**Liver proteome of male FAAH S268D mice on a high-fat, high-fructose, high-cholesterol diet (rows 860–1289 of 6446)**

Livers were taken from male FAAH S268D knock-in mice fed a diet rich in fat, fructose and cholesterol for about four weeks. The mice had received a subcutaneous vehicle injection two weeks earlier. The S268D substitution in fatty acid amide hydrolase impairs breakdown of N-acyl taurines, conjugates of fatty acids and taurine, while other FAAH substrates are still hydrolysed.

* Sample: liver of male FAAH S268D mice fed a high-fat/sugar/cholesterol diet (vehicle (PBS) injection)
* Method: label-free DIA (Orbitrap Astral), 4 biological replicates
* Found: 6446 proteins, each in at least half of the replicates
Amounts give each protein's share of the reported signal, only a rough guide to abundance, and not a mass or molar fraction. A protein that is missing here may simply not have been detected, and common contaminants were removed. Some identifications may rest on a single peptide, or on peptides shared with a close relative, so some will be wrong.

symbol	name	amount (ppm)
Ddx5	Probable ATP-dependent RNA helicase DDX5	150
Pcyt2	Ethanolamine-phosphate cytidylyltransferase	150
Pter	N-acetyltaurine hydrolase	150
Ap1b1	AP-1 complex subunit beta-1	150
Ptgr3	Prostaglandin reductase-3	150
Ndufa13	NADH dehydrogenase [ubiquinone] 1 alpha subcomplex subunit 13	140
Ppid	Peptidyl-prolyl cis-trans isomerase D	140
Cox7c	Cytochrome c oxidase subunit 7C, mitochondrial	140
Oplah	5-oxoprolinase	140
Flnb	Filamin-B	140
Cald1	Caldesmon 1	140
Fam136a	Protein FAM136A	140
Hnrnpd	Heterogeneous nuclear ribonucleoprotein D0	140
Cyp4a10	Cytochrome P450 4A10	140
Psmb2	Proteasome subunit beta type-2	140
Ola1	Obg-like ATPase 1	140
Tln1	Talin-1	140
Grn	Progranulin	140
Eif2s1	Eukaryotic translation initiation factor 2 subunit 1	140
Gm4846	Flavin-containing monooxygenase	140
Ddx3x	ATP-dependent RNA helicase DDX3X	140
Vapa	Vesicle-associated membrane protein-associated protein A	140
Abcb11	Bile salt export pump	140
Cdv3	Protein CDV3	140
Ca1	Carbonic anhydrase 1	140
Hspa1b	Heat shock 70 kDa protein 1B	140
Cap1	Adenylyl cyclase-associated protein 1	140
Eif4a2	Eukaryotic initiation factor 4A-II	140
Dnpep	Aspartyl aminopeptidase	140
Mix23	Protein MIX23	140
Txndc5	Thioredoxin domain-containing protein 5	140
Ptbp3	Polypyrimidine tract-binding protein 3	140
Eif3g	Eukaryotic translation initiation factor 3 subunit G	140
Copb1	Coatomer subunit beta	140
Plg	Plasminogen	140
Adi1	Acireductone dioxygenase	140
Gcsh	Glycine cleavage system H protein, mitochondrial	140
Srsf3	Serine/arginine-rich splicing factor 3	140
Snu13	NHP2-like protein 1	140
Nucb1	Nucleobindin-1	140
S100a13	Protein S100-A13	140
Aqp1	Aquaporin-1	130
U2surp	U2 snRNP-associated SURP motif-containing protein	130
Sfpq	Splicing factor, proline- and glutamine-rich	130
Atp6v0d1	V-type proton ATPase subunit d 1	130
Macrod1	ADP-ribose glycohydrolase MACROD1	130
Cbr4	3-oxoacyl-[acyl-carrier-protein] reductase	130
Prelp	Prolargin	130
Mecr	Enoyl-[acyl-carrier-protein] reductase, mitochondrial	130
Psmd2	26S proteasome non-ATPase regulatory subunit 2	130
Letm1	Mitochondrial proton/calcium exchanger protein	130
Mavs	Mitochondrial antiviral-signaling protein	130
Mpc1	Mitochondrial pyruvate carrier 1	130
Egfr	Epidermal growth factor receptor	130
Dnajb11	DnaJ homolog subfamily B member 11	130
Adhfe1	Hydroxyacid-oxoacid transhydrogenase, mitochondrial	130
Lgals1	Galectin-1	130
Papss2	Bifunctional 3'-phosphoadenosine 5'-phosphosulfate synthase 2	130
Set	Protein SET	130
Ube2v1	Ubiquitin-conjugating enzyme E2 variant 1	130
Apeh	Acylamino-acid-releasing enzyme	130
Uso1	General vesicular transport factor p115	130
Jup	Junction plakoglobin	130
A1cf	APOBEC1 complementation factor	130
Psmc2	26S proteasome regulatory subunit 7	130
Ndufa9	NADH dehydrogenase [ubiquinone] 1 alpha subcomplex subunit 9, mitochondrial	130
Gpd2	Glycerol-3-phosphate dehydrogenase, mitochondrial	130
Faah	Fatty-acid amide hydrolase 1	130
Ca5a	Carbonic anhydrase 5A, mitochondrial	130
Sptan1	Spectrin alpha chain, non-erythrocytic 1	130
Ube2d2	Ubiquitin-conjugating enzyme E2 D2	130
Psmc3	26S proteasome regulatory subunit 6A	130
Fkbp1a	Peptidyl-prolyl cis-trans isomerase FKBP1A	130
Txnrd1	Thioredoxin reductase 1, cytoplasmic	130
Eif2s3y	Eukaryotic translation initiation factor 2 subunit 3, Y-linked	130
Ndufb7	NADH dehydrogenase [ubiquinone] 1 beta subcomplex subunit 7	130
Pdxk	Pyridoxal kinase	130
Prodh2	Hydroxyproline dehydrogenase	130
Hrg	Histidine-rich glycoprotein	120
Kpnb1	Importin subunit beta-1	120
H2-K1	H-2 class I histocompatibility antigen, K-B alpha chain	120
Eif3j1	Eukaryotic translation initiation factor 3 subunit J-A	120
Atp11c	Phospholipid-transporting ATPase 11C	120
Srsf4	Serine/arginine-rich splicing factor 4	120
Myo6	Unconventional myosin-VI	120
Copg2	Coatomer subunit gamma-2	120
Pycr3	Pyrroline-5-carboxylate reductase 3	120
Ap2m1	AP-2 complex subunit mu	120
Hsdl2	Hydroxysteroid dehydrogenase-like protein 2	120
Txndc17	Thioredoxin domain-containing protein 17	120
Endog	Endonuclease G, mitochondrial	120
Serpinc1	Antithrombin-III	120
Copb2	Coatomer subunit beta'	120
Psmd1	26S proteasome non-ATPase regulatory subunit 1	120
Ehd4	EH domain-containing protein 4	120
Dglucy	D-glutamate cyclase, mitochondrial	120
Eif3c	Eukaryotic translation initiation factor 3 subunit C	120
Cers2	Ceramide synthase 2	120
Apob	Apolipoprotein B-100	120
Tfg	TFG protein	120
Cstb	Cystatin-B	120
Arf3/Arf1	ADP-ribosylation factor 3	120
Mpc2	Mitochondrial pyruvate carrier 2	120
Eif4g1	Eukaryotic translation initiation factor 4 gamma 1	120
Kyat1	Kynurenine--oxoglutarate transaminase 1	120
Tpm2	Tropomyosin beta chain	120
Eprs1	Bifunctional glutamate/proline--tRNA ligase	120
Arf4	ADP-ribosylation factor 4	120
Psmc5	26S proteasome regulatory subunit 8	120
Fus	RNA-binding protein FUS	120
Rad23b	UV excision repair protein RAD23 homolog B	120
Farsb	Phenylalanine--tRNA ligase beta subunit	120
Sqor	Sulfide:quinone oxidoreductase, mitochondrial	120
Ccs	Copper chaperone for superoxide dismutase	120
Mtmr4	Phosphatidylinositol-3,5-bisphosphate 3-phosphatase MTMR4	120
Ak4	Adenylate kinase 4, mitochondrial	120
Acbd5	Acyl-CoA-binding domain-containing protein 5	120
Caprin1	Caprin-1	120
Dynll2	Dynein light chain 2, cytoplasmic	120
Ggcx	Vitamin K-dependent gamma-carboxylase	120
Ndufb2	NADH dehydrogenase [ubiquinone] 1 beta subcomplex subunit 2, mitochondrial	120
Thnsl2	Threonine synthase-like 2	120
Hnrnpr	Heterogeneous nuclear ribonucleoprotein Q	120
Acy1	Aminoacylase-1	120
Tbca	Tubulin-specific chaperone A	120
Rars1	Arginine--tRNA ligase, cytoplasmic	120
Ctnna1	Catenin alpha-1	110
Nono	Non-POU domain-containing octamer-binding protein	110
Plin2	Perilipin-2	110
Tmem19	Transmembrane protein 19	110
Scrn2	Secernin-2	110
Cltb	Clathrin light chain B	110
Scarb2	Lysosome membrane protein 2	110
Eml2	Echinoderm microtubule-associated protein-like 2	110
Rtcb	RNA-splicing ligase RtcB homolog	110
Eif5	Eukaryotic translation initiation factor 5	110
Vars1	Valine--tRNA ligase	110
Ehd1	EH domain-containing protein 1	110
Glrx3	Glutaredoxin-3	110
Psma2	Proteasome subunit alpha type-2	110
Col6a3	Collagen, type VI, alpha 3	110
Shroom2	Protein Shroom2	110
Clpp	ATP-dependent Clp protease proteolytic subunit, mitochondrial	110
Dnaja2	DnaJ homolog subfamily A member 2	110
Tmem30a	Cell cycle control protein 50A	110
Hykk	Hydroxylysine kinase	110
Ttc39c	Tetratricopeptide repeat protein 39C	110
Igha	Immunoglobulin heavy constant alpha	110
Fam162a	Protein FAM162A	110
Pmpcb	Mitochondrial-processing peptidase subunit beta	110
Gphn	Gephyrin	110
Gne	Bifunctional UDP-N-acetylglucosamine 2-epimerase/N-acetylmannosamine kinase	110
Pigr	Polymeric immunoglobulin receptor	110
Gjb1	Gap junction beta-1 protein	110
Maoa	Amine oxidase [flavin-containing] A	110
Mcfd2	Multiple coagulation factor deficiency protein 2 homolog	110
Gcat	2-amino-3-ketobutyrate coenzyme A ligase, mitochondrial	110
Khsrp	Far upstream element-binding protein 2	110
Skp1	S-phase kinase-associated protein 1	110
Tardbp	TAR DNA-binding protein 43	110
Atad3a	ATPase family AAA domain-containing protein 3A	110
Rpl32	Large ribosomal subunit protein eL32	110
Sec24a	Protein transport protein Sec24A	110
Ido2	Indoleamine 2,3-dioxygenase 2	110
Rab5c	Ras-related protein Rab-5C	110
Myh1	Myosin-1	110
Myh11	Myosin-11	110
Auh	Methylglutaconyl-CoA hydratase, mitochondrial	110
Copz1	Coatomer subunit zeta-1	110
Usp5	Ubiquitin carboxyl-terminal hydrolase 5	110
Vps35	Vacuolar protein sorting-associated protein 35	110
Dpp3	Dipeptidyl peptidase 3	110
Erh	Enhancer of rudimentary homolog	110
Rab2a	Ras-related protein Rab-2A	110
Timm9	Mitochondrial import inner membrane translocase subunit Tim9	110
Rab10	Ras-related protein Rab-10	110
Ndufb1	NADH dehydrogenase [ubiquinone] 1 beta subcomplex subunit 1	100
Myl12b	Myosin regulatory light chain 12B	100
Ndufv3	NADH dehydrogenase [ubiquinone] flavoprotein 3, mitochondrial	100
Tdo2	Tryptophan 2,3-dioxygenase	100
Slc4a1	Band 3 anion transport protein	100
Ddah2	Putative hydrolase DDAH2	100
Nampt	Nicotinamide phosphoribosyltransferase	100
Pdcd6ip	Programmed cell death 6-interacting protein	100
Aldh16a1	Aldehyde dehydrogenase family 16 member A1	100
Pura	Transcriptional activator protein Pur-alpha	100
Hprt1	Hypoxanthine-guanine phosphoribosyltransferase	100
Mtx1	Metaxin-1	100
Anxa4	Annexin A4	100
Iars2	Isoleucine--tRNA ligase, mitochondrial	100
Erp29	Endoplasmic reticulum resident protein 29	100
Tpmt	Thiopurine S-methyltransferase	100
Cept1	Choline/ethanolaminephosphotransferase 1	100
Pabpc4	Polyadenylate-binding protein	100
Copg1	Coatomer subunit gamma-1	100
Preb	Guanine nucleotide-exchange factor SEC12	100
Ufm1	Ubiquitin-fold modifier 1	100
Fxn	Frataxin, mitochondrial	100
Srsf7	Serine/arginine-rich splicing factor 7	100
Calu	Calumenin	100
Timm8b	Mitochondrial import inner membrane translocase subunit Tim8 B	100
Nedd8	Ubiquitin-like protein NEDD8	100
Crip2	Cysteine-rich protein 2	100
Ap2a1	AP-2 complex subunit alpha-1	100
Hnrnpab	Heterogeneous nuclear ribonucleoprotein A/B	100
Eif4e	Eukaryotic translation initiation factor 4E	100
Mtdh	Protein LYRIC	100
Slc37a4	Solute carrier family 37 (Glucose-6-phosphate transporter), member 4	100
Ndufs7	NADH dehydrogenase [ubiquinone] iron-sulfur protein 7, mitochondrial	100
Mvp	Major vault protein	99
Asgr2	Asialoglycoprotein receptor 2	99
Eloc	Elongin-C	99
Ddb1	DNA damage-binding protein 1	99
Aspg	60 kDa lysophospholipase	98
Dnajc3	DnaJ homolog subfamily C member 3	98
Gsr	Glutathione reductase, mitochondrial	98
Mogs	Mannosyl-oligosaccharide glucosidase	98
Pm20d1	N-fatty-acyl-amino acid synthase/hydrolase PM20D1	98
Cbr3	Carbonyl reductase [NADPH] 3	98
Psmd7	26S proteasome non-ATPase regulatory subunit 7	97
Ranbp1	Ran-specific GTPase-activating protein	97
Atg7	Ubiquitin-like modifier-activating enzyme ATG7	97
Prps1	Ribose-phosphate pyrophosphokinase 1	97
Ssr3	Translocon-associated protein subunit gamma	97
Tpm4	Tropomyosin alpha-4 chain	97
Slco1a1	Solute carrier organic anion transporter family member 1A1	97
Ube2l3	Ubiquitin-conjugating enzyme E2 L3	97
Hdgf	Hepatoma-derived growth factor	97
Blmh	Bleomycin hydrolase	97
Ptbp1	Polypyrimidine tract-binding protein 1	97
Cyp4f15	Cyp4f15 protein	97
Rab1b	Ras-related protein Rab-1B	96
Ociad1	OCIA domain-containing protein 1	96
Prep	Prolyl endopeptidase	96
Cenpv	Centromere protein V	96
Sec24c	SEC24 homolog C, COPII coat complex component	96
Tmed5	Transmembrane emp24 domain-containing protein 5	95
Fbl	rRNA 2'-O-methyltransferase fibrillarin	95
Paics	Bifunctional phosphoribosylaminoimidazole carboxylase/phosphoribosylaminoimidazole succinocarboxamide synthetase	95
Mlec	Malectin	95
Ndufa12	NADH dehydrogenase [ubiquinone] 1 alpha subcomplex subunit 12	95
Rab14	Ras-related protein Rab-14	95
Cyp7b1	Cytochrome P450 7B1	94
Naxd	ATP-dependent (S)-NAD(P)H-hydrate dehydratase	94
Cyp4f14	Leukotriene-B4 omega-hydroxylase 3	94
Septin7	Septin-7	94
Acot12	Acetyl-coenzyme A thioesterase	94
Lig3	DNA ligase 3	93
Nars1	Asparagine--tRNA ligase, cytoplasmic	93
Cpsf6	Cleavage and polyadenylation specificity factor subunit 6	93
Scarb1	Scavenger receptor class B member 1	93
Ighg2b	Immunoglobulin heavy constant gamma 2B	93
Impa1	Inositol monophosphatase 1	93
Flna	Filamin-A	93
Col15a1	Collagen alpha-1(XV) chain	93
Adss2	Adenylosuccinate synthetase isozyme 2	93
Gorasp2	Golgi reassembly-stacking protein 2	93
Rmdn1	Regulator of microtubule dynamics protein 1	93
Ddc	Aromatic-L-amino-acid decarboxylase	93
Snrpd2	Small nuclear ribonucleoprotein Sm D2	92
Srsf1	Serine/arginine-rich splicing factor 1	92
Cluh	Clustered mitochondria protein homolog	92
Apool	MICOS complex subunit Mic27	92
Acad9	Complex I assembly factor ACAD9, mitochondrial	92
Rps27	Small ribosomal subunit protein eS27	92
Hnmt	Histamine N-methyltransferase	91
Hnrnpc	Heterogeneous nuclear ribonucleoproteins C1/C2	91
Plec	Plectin	91
Eif2s2	Eukaryotic translation initiation factor 2 subunit 2	91
Capzb	F-actin-capping protein subunit beta	91
Kars1	Lysine--tRNA ligase	91
Ddx1	ATP-dependent RNA helicase DDX1	91
Hmgn5	High mobility group nucleosome-binding domain-containing protein 5	91
Paip2	Polyadenylate-binding protein-interacting protein 2	90
Nrtn	Neurturin	90
Snx2	Sorting nexin-2	90
Ces1e	Carboxylesterase 1E	90
Psmd9	26S proteasome non-ATPase regulatory subunit 9	90
Samm50	Sorting and assembly machinery component 50 homolog	90
Btf3l4	Transcription factor BTF3 homolog 4	90
Psmd14	26S proteasome non-ATPase regulatory subunit 14	89
Lrp1	Prolow-density lipoprotein receptor-related protein 1	89
Tagln2	Transgelin-2	89
Snx3	Sorting nexin-3	89
Lum	Lumican	89
Clpx	ATP-dependent clpX-like chaperone, mitochondrial	89
Srm	Spermidine synthase	89
Psmd8	26S proteasome non-ATPase regulatory subunit 8	88
Gck	Hexokinase-4	88
Nudt12	NAD-capped RNA hydrolase NUDT12	88
Scly	Selenocysteine lyase	88
Fkbp3	Peptidyl-prolyl cis-trans isomerase FKBP3	88
F2	Prothrombin	88
Coro1b	Coronin-1B	87
Ostc	Oligosaccharyltransferase complex subunit OSTC	87
Nmt1	Glycylpeptide N-tetradecanoyltransferase 1	87
Ugt2b35	UDP-glucuronosyltransferase	87
Dad1	Dolichyl-diphosphooligosaccharide--protein glycosyltransferase subunit DAD1	87
Col6a1	Collagen alpha-1(VI) chain	87
L2hgdh	L-2-hydroxyglutarate dehydrogenase, mitochondrial	87
Psmb5	Proteasome subunit beta type-5	87
Elob	Elongin-B	87
Cotl1	Coactosin-like protein	87
Ppp2ca	Serine/threonine-protein phosphatase 2A catalytic subunit alpha isoform	87
Syncrip	Heterogeneous nuclear ribonucleoprotein Q	86
Pcbd2	Pterin-4-alpha-carbinolamine dehydratase 2	86
Snrpd3	Small nuclear ribonucleoprotein Sm D3	86
Nsfl1c	NSFL1 cofactor p47	86
Gstt2	Glutathione S-transferase theta-2	86
Col1a2	Collagen alpha-2(I) chain	86
Rpl37a	Large ribosomal subunit protein eL43	86
Abce1	ATP-binding cassette sub-family E member 1	86
Farsa	Phenylalanine--tRNA ligase alpha subunit	86
Psmd3	26S proteasome non-ATPase regulatory subunit 3	85
Clic4	Chloride intracellular channel protein 4	85
Sri	Sorcin	85
Dnm1l	Dynamin-1-like protein	84
Purb	Transcriptional regulator protein Pur-beta	84
G3bp1	Ras GTPase-activating protein-binding protein 1	84
Arpc2	Actin-related protein 2/3 complex subunit 2	84
Vps26a	Vacuolar protein sorting-associated protein 26A	83
Acp6	Lysophosphatidic acid phosphatase type 6	83
Anpep	Aminopeptidase N	83
Synj2bp	Synaptojanin-2-binding protein	83
Tfam	Transcription factor A, mitochondrial	83
H1-5	Histone H1.5	83
Hars1	Histidine--tRNA ligase, cytoplasmic	83
Eif3i	Eukaryotic translation initiation factor 3 subunit I	83
Anp32b	Acidic leucine-rich nuclear phosphoprotein 32 family member B	83
Cttn	Src substrate cortactin	82
Opa1	Dynamin-like GTPase OPA1, mitochondrial	82
Apoh	Beta-2-glycoprotein 1	82
H2-L	H-2 class I histocompatibility antigen, L-D alpha chain	82
Sec63	Translocation protein SEC63 homolog	82
Tmsb4x	Thymosin beta-4	82
Upb1	Beta-ureidopropionase	82
Amt	Aminomethyltransferase, mitochondrial	82
Eif6	Eukaryotic translation initiation factor 6	81
Nomo1	BOS complex subunit NOMO1	81
Ube2k	Ubiquitin-conjugating enzyme E2 K	81
Eif3f	Eukaryotic translation initiation factor 3 subunit F	81
Fdxr	NADPH:adrenodoxin oxidoreductase, mitochondrial	81
Fggy	FGGY carbohydrate kinase domain-containing protein	81
Ahsa1	Activator of 90 kDa heat shock protein ATPase homolog 1	81
Atp6v1a	V-type proton ATPase catalytic subunit A	81
Cfl2	Cofilin-2	81
Nudc	Nuclear migration protein nudC	81
Sec61a1	Protein transport protein Sec61 subunit alpha isoform 1	81
Ces2g	Carboxylic ester hydrolase	80
Erap1	Endoplasmic reticulum aminopeptidase 1	80
Slc22a28	Predicted gene, EG434674	80
Timm44	Mitochondrial import inner membrane translocase subunit TIM44	80
Gpd1l	Glycerol-3-phosphate dehydrogenase 1-like protein	80
Etf1	Eukaryotic peptide chain release factor subunit 1	80
Lamp1	Lysosome-associated membrane glycoprotein 1	80
RTRAF	RNA transcription, translation and transport factor protein	79
Dera	Deoxyribose-phosphate aldolase	79
Anxa2	Annexin A2	79
Stoml2	Stomatin-like protein 2, mitochondrial	79
C6	Complement component C6	79
Micos13	MICOS complex subunit MIC13	79
Prkar2a	cAMP-dependent protein kinase type II-alpha regulatory subunit	79
Retsat	All-trans-retinol 13,14-reductase	79
Ctnnd1	Catenin delta-1	79
Gda	Guanine deaminase	78
Sptbn1	Spectrin beta chain, non-erythrocytic 1	78
Stt3a	Dolichyl-diphosphooligosaccharide--protein glycosyltransferase subunit STT3A	78
Serpina1e	Alpha-1-antitrypsin 1-5	78
Gspt1	Eukaryotic peptide chain release factor GTP-binding subunit ERF3A	78
Msn	Moesin	78
Carhsp1	Calcium-regulated heat stable protein 1	78
Oxsm	3-oxoacyl-[acyl-carrier-protein] synthase, mitochondrial	78
Apoc3	Apolipoprotein C-III	78
Picalm	Phosphatidylinositol-binding clathrin assembly protein	77
Dhtkd1	2-oxoadipate dehydrogenase complex component E1	77
Blvra	Biliverdin reductase A	77
Myl1	Myosin light chain 1/3, skeletal muscle isoform	77
Eif3l	Eukaryotic translation initiation factor 3 subunit L	77
Arf5	ADP-ribosylation factor 5	77
Phyhip	Phytanoyl-CoA hydroxylase-interacting protein	77
Uggt1	UDP-glucose:glycoprotein glucosyltransferase 1	77
Yars1	Tyrosine--tRNA ligase, cytoplasmic	77
Eif2a	Eukaryotic translation initiation factor 2A	77
Dpysl2	Dihydropyrimidinase-related protein 2	77
Psmd12	26S proteasome non-ATPase regulatory subunit 12	76
Elavl1	ELAV-like protein 1	76
Pctp	Phosphatidylcholine transfer protein	76
Eif3a	Eukaryotic translation initiation factor 3 subunit A	76
Sult1b1	Sulfotransferase 1B1	76
Coq3	Ubiquinone biosynthesis O-methyltransferase, mitochondrial	76
Sec22b	Vesicle-trafficking protein SEC22b	76
Pdap1	28 kDa heat- and acid-stable phosphoprotein	76
Lyplal1	Lysophospholipase-like protein 1	76
Lancl1	Glutathione S-transferase LANCL1	76
Bzw1	eIF5-mimic protein 2	75
Ap2a2	AP-2 complex subunit alpha-2	75
Brwd1	Bromodomain and WD repeat-containing protein 1	75
Dync1h1	Cytoplasmic dynein 1 heavy chain 1	75
Mbnl1	Muscleblind-like protein 1	75
Ube2m	NEDD8-conjugating enzyme Ubc12	75
Selenoo	Protein adenylyltransferase SelO, mitochondrial	75
Itgb6	Integrin beta-6	75
Gpx4	Phospholipid hydroperoxide glutathione peroxidase GPX4	75
Cyp8b1	7-alpha-hydroxycholest-4-en-3-one 12-alpha-hydroxylase	74
Sorbs2	Sorbin and SH3 domain-containing protein 2	74
Ide	Insulin-degrading enzyme	74
Npc2	NPC intracellular cholesterol transporter 2	74
Nap1l4	Nucleosome assembly protein 1-like 4	74
Atp6v1b2	V-type proton ATPase subunit B, brain isoform	74
Sars1	Serine--tRNA ligase, cytoplasmic	74
Pi4ka	Phosphatidylinositol 4-kinase alpha	74
Cmpk2	UMP-CMP kinase 2, mitochondrial	74
Ehd3	EH domain-containing protein 3	73
Mlycd	Malonyl-CoA decarboxylase, mitochondrial	73
Etnppl	Ethanolamine-phosphate phospho-lyase	73
Cisd2	CDGSH iron-sulfur domain-containing protein 2	73
Lactb	Serine beta-lactamase-like protein LACTB, mitochondrial	73
Arpc1b	Actin-related protein 2/3 complex subunit 1B	73
Urod	Uroporphyrinogen decarboxylase	73
Tpm1	Tropomyosin alpha-1 chain	73
Gars1	Glycine--tRNA ligase	72
Lmnb2	Lamin-B2	72
Actr1b	Beta-centractin	72
Mal2	Protein MAL2	72
Cisd3	CDGSH iron-sulfur domain-containing protein 3, mitochondrial	71
Slc22a1	Solute carrier family 22 member 1	71
Akr1e2	1,5-anhydro-D-fructose reductase	71
Ctsh	Pro-cathepsin H	71
Lhpp	Phospholysine phosphohistidine inorganic pyrophosphate phosphatase	71
Idh3b	Isocitrate dehydrogenase [NAD] subunit, mitochondrial	71